== Total proteome of control mouse liver [1-345 of 3455] ==

Whole livers were taken from control mice in a study of liver regeneration after partial hepatectomy. They were ground in liquid nitrogen, lysed and digested, and the proteins were measured by label-free mass spectrometry.

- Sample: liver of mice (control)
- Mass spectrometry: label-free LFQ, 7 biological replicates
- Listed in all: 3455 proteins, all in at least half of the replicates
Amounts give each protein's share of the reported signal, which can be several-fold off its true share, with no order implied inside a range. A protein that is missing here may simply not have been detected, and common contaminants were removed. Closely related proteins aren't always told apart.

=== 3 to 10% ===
- Cps1

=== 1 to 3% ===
- Alb
- Aldh1l1
- Aldob
- Ass1
- Bhmt
- Fabp1
- Gstp1
- Hba
- Hbbt1

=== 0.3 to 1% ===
- Acaa2
- Acox1
- Actb
- Adh1
- Ahcy
- Akr1c6
- Aldh1a1
- Aldh2
- Aldh6a1
- Arg1
- Asl
- Atp5f1a
- Atp5f1b
- Ca3
- Cat
- Dbi
- Eef1a1
- Eef2
- Eno1
- Etfa
- Fah
- Fasn
- Fbp1
- Gapdh
- Glud1
- Glul
- Gnmt
- Got2
- Gsta3
- Gstm1
- Hadha
- Hmgcs2
- Hpd
- Hsp90ab1
- Hsp90b1
- Hspa5
- Hspa8
- Hspd1
- Idh1
- Ldha
- Mat1a
- Mdh1
- Mup14
- Otc
- P4hb
- Pc
- Pdia3
- Pgk1
- Prdx1
- Prdx6
- Rgn
- Sardh
- Scp2
- Selenbp2
- Slc25a5
- Sord
- Tf
- Tpi1

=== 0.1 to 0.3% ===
- Aass
- Abhd14b
- Acadm
- Acads
- Acadvl
- Acat1
- Acat3
- Aco1
- Aco2
- Acsf2
- Acsl1
- Acsm1
- Adh5
- Adk
- Akr1a1
- Akr1d1
- Aldh4a1
- Aldh7a1
- Aldh8a1
- Aldh9a1
- Aox3
- Apoa1
- Atp5pd
- Atp5po
- C3
- Calr
- Cbs
- Ces1d
- Ces1f
- Ces3a
- Cltc
- Cox4i1
- Cth
- Cyb5a
- Cycs
- Cyp2c29
- Cyp2d26
- Cyp2e1
- Dld
- Dmgdh
- Echs1
- Ephx2
- Etfb
- Etfdh
- Fga
- Fgg
- Fh
- Fmo5
- Ftcd
- Gm20441
- Got1
- Gpd1
- Gpx1
- Grb2
- Gstm2
- Gstz1
- Gulo
- Haao
- Hacl1
- Hadh
- Hadhb
- Hal
- Hdlbp
- Hgd
- Hnrnpa2b1
- Hsd17b10
- Hsd17b4
- Hspa9
- Hspe1
- Krt18
- Krt8
- Lap3
- Mdh2
- Mgst1
- Mthfd1
- Ndrg2
- Nme2
- Oat
- Pah
- Pck1
- Pdia4
- Pgm1
- Por
- Ppa1
- Ppia
- Pygl
- Qdpr
- Rdh7
- Rida
- Rpl4
- Rpl7
- Rplp2
- Rps3a
- Rps4x
- Rps8
- Rrbp1
- Sdha
- Slc25a13
- Slc27a2
- Snd1
- Tkfc
- Tkt
- Tst
- Tuba1c
- Tubb4b
- Ugdh
- Ugt1a1
- Ugt2b1
- Ugt2b17
- Uox
- Uqcrc1
- Uqcrc2
- Uroc1
- Vcp
- Ywhaz

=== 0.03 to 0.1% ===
- Abat
- Abcd3
- Acaa1b
- Acadl
- Acly
- Acot12
- Acta1
- Actn4
- Aifm1
- Ak2
- Akr1c13
- Aldh1a7
- Aldh1b1
- Aldh3a2
- Anxa5
- Anxa6
- Apoe
- Aspdh
- Atp1a1
- Atp5f1c
- Atp5pb
- Bdh1
- Blvrb
- Bphl
- Cbr1
- Ces2a
- Cfl1
- Comt
- Cox5a
- Cox6b1
- Cox6c
- Cpt2
- Cs
- Cyb5r3
- Cyp1a2
- Cyp27a1
- Cyp2a12
- Cyp2c50
- Cyp2c70
- Cyp2d10
- Cyp2f2
- Cyp3a11
- Dbt
- Ddt
- Decr1
- Dhrs1
- Dpys
- Eci1
- Eef1g
- Egfr
- Ehhadh
- Eif4a1
- Eif5a/Eif5a2
- Ephx1
- Eprs1
- Esd
- Fdps
- Fgb
- Gcdh
- Gdi2
- Glyat
- Gm4952
- Gpi
- Gpt
- Grhpr
- H1-2
- H2bc4/H2bc18/H2bc9/…
- Hagh
- Hibch
- Hint1
- Hmgcl
- Hnrnpa3
- Hnrnpk
- Hp
- Hpx
- Hsp90aa1
- Hyou1
- Idh2
- Inmt
- Iqgap2
- Ivd
- Khk
- Kmo
- Ldhd
- Lrp1
- Maob
- Msra
- Mtarc2
- Mtco2
- Mttp
- Mup1
- Myh9
- Ndufs1
- Nipsnap1
- Pabpc1
- Park7
- Pbld2
- Pcbd1
- Pcca
- Pdia6
- Pfn1
- Pgam1
- Phb1
- Phb2
- Ppib
- Prdx4
- Prdx5
- Pzp
- Qprt
- Rack1
- Rdx
- Rpl10/Rpl10l
- Rpl13
- Rpl15
- Rpl18
- Rpl23a
- Rpl26
- Rpl3
- Rpl5
- Rpl6
- Rpl7a
- Rpl8
- Rplp0
- Rpn1
- Rps11
- Rps12
- Rps17
- Rps18
- Rps19
- Rps2
- Rps27a
- Rps3
- Rps5
- Rps7
- Rpsa
- Sdhb
- Sds
- Sec14l2
- Serpina1c/Serpina1a
- Serpina3k
- Shmt1
- Shmt2
- Slc25a3
- Slc27a5
- Sod2
- Sptan1
- Stard10
- Suclg1
- Suclg2
- Sult1a1
- Sult2a8
- Suox
- Taldo1
- Tln1
- Tmt1b
- Tpm3
- Tufm
- Ugp2
- Ugt2a3
- Ugt2b34
- Vcl
- Vdac1

The values are each protein's share of the total measured signal, not absolute amounts. Carbamoyl-phosphate synthase 1 leads the list, and other urea-cycle enzymes rank high, including argininosuccinate synthase, arginase-1 and ornithine transcarbamylase. Both hemoglobin chains are near the top, which reflects blood retained in the tissue. Methionine-cycle and one-carbon enzymes (Bhmt, Ahcy, Gnmt, Aldh1l1) are also prominent, as expected for hepatocytes.